## HCF136 Photosystem II stability/assembly factor HCF136, chloroplastic in Arabidopsis thaliana [O82660]

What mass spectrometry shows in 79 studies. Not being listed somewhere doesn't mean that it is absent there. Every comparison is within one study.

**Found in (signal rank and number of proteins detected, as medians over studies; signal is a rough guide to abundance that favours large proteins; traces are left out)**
- leaf epidermis (Arabidopsis thaliana with Fusarium graminearum); rank 220 of 3600 (1 study)
- seedling (Arabidopsis thaliana with Actinacidiphila bryophytorum); rank 180 of 2400 (1 study)
- leaf; rank 180 of 2100 (17 studies, middle half 120 to 270)
- leaf epidermis; rank 240 of 3700 (1 study)
- seedling (Arabidopsis thaliana with Actinacidiphila cocklensis); rank 200 of 2400 (1 study)
- seedling; rank 250 of 3800 (21 studies, middle half 180 to 440)
- shoot; rank 280 of 4100 (6 studies, 73 to 1500)
- rosette; rank 230 of 2500 (5 studies, 120 to 510)
- whole plant; rank 520 of 4600 (5 studies, 100 to 1000)
- embryo; rank 580 of 1900 (1 study)
- leaf trichomes; rank 420 of 940 (1 study)
- seed; rank 1400 of 7800 (1 study)
- dry seed; rank 1400 of 2800 (1 study)
- cultured cells; rank 2100 of 5100 (2 studies, 1400 to 2800)
- mature pollen; rank 2000 of 3700 (1 study)
- root; rank 2800 of 5400 (2 studies, 1400 to 4200)
- cell suspension culture; rank 3100 of 4800 (1 study)

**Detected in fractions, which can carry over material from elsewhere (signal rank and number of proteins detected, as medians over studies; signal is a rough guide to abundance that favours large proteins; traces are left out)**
- leaf, chloroplasts; rank 56 of 1400 (1 study)
- shoot, thylakoids; rank 85 of 2600 (1 study)
- leaf, ammonium sulfate fraction; rank 85 of 1300 (1 study)
- chloroplasts; rank 110 of 2000 (2 studies, 52 to 170)
- leaf, thylakoid membranes; rank 86 of 1100 (3 studies, 64 to 110)
- thylakoid, stroma lamellae; rank 55 of 410 (1 study)
- leaf, soluble fraction; rank 300 of 2000 (2 studies, 120 to 480)
- leaf, cell wall; rank 340 of 2300 (1 study)
- cotyledon, soluble fraction; rank 310 of 1800 (1 study)
- seed, monosomes; rank 940 of 6300 (1 study)
- leaf, membranes; rank 700 of 2600 (1 study)
- seed, polysomes; rank 1200 of 5300 (1 study)
- cell suspension culture, soluble fraction; rank 1600 of 6000 (1 study)

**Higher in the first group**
- 72 h vs 48 h after imbibition, in seeds of Arabidopsis thaliana Col-0: 4.1× (n=3)
- 24 h white light vs 0 h (etiolated), in whole seedlings of Arabidopsis thaliana Col-0 grown 3 days in the dark: 4.9× (n=3)
- 48 h white light vs 0 h (etiolated), in whole seedlings of Arabidopsis thaliana Col-0 grown 3 days in the dark: 8.6× (n=3)
- 72 h white light vs 0 h (etiolated), in whole seedlings of Arabidopsis thaliana Col-0 grown 3 days in the dark: 13× (n=3)
- 96 h white light vs 0 h (etiolated), in whole seedlings of Arabidopsis thaliana Col-0 grown 3 days in the dark: 12× (n=3)
- light-grown vs dark-grown, in Arabidopsis thaliana cell suspension cultures: 7.4× (n=4)

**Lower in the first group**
- phosphite vs phosphate-starved, in Arabidopsis thaliana suspension cell cultures: 2× (n=4)
- pNHP1 line vs wild type, in leaves of 28-day-old Arabidopsis thaliana plants: 1.5× (n=3)
- pNHP2 line vs wild type, in leaves of 28-day-old Arabidopsis thaliana plants: 1.5× (n=3)
- imbibed (48 h) vs after-ripened seeds, monosomal fraction, in seeds of Arabidopsis thaliana accession Col-0: 2.5× (n=3)
- imbibed (48 h) vs after-ripened seeds, monosomal fraction, in seeds of Arabidopsis thaliana accession Cvi-0: 2.1× (n=3)
- gun1-101 clpc1 double mutant (20 days) vs wild type (11 days), in seedlings of Arabidopsis thaliana Col-0: 2.1× (n=3)
- bpg2 mutant with heterozygous uS10c deletion vs wild type, in 3-day-old Arabidopsis thaliana seedlings: 2.1× (n=3)
- 150 mM NaCl for 2 days vs untreated, in Col-0, in seedlings of Arabidopsis thaliana Col-0: 1.5× (n=3)
- lincomycin vs untreated, in Col-0, in 6-day-old Arabidopsis thaliana Col-0 seedlings: 87× (n=3)
- lincomycin vs untreated, in gun1-102 mutant, in 6-day-old Arabidopsis thaliana gun1-102 mutant seedlings: 43× (n=3)
- var1-1 mutant vs wild type, under cold stress at 12 °C, in whole Arabidopsis thaliana plants: 4.7× (n=3)
- proUBQ10::sfGFP-MfnG (OMY-producing) vs wild type, in shoots of 14-day-old Arabidopsis thaliana seedlings grown on MS Gelzan plates: 1.8× (n=3)
- nitrogen starvation vs control with nitrogen, in atg5 knockout, in Arabidopsis thaliana plants: 1.7× (n=4)

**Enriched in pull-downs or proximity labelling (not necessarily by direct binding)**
- ERC1-TurboID pull-down vs TurboID alone, in streptavidin pull-downs of biotinylated proteins from Arabidopsis thaliana seedlings expressing TurboID: 2.3× (n=3)
- AtMC3-GFP pull-down vs wild-type (no GFP) pull-down, both well-watered, in anti-GFP pull-downs from 3-week-old Arabidopsis thaliana plants: 4.1× (n=4)

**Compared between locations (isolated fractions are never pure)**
- purified trichomes vs trichome-depleted leaf, in Arabidopsis thaliana: 12× lower (n=4)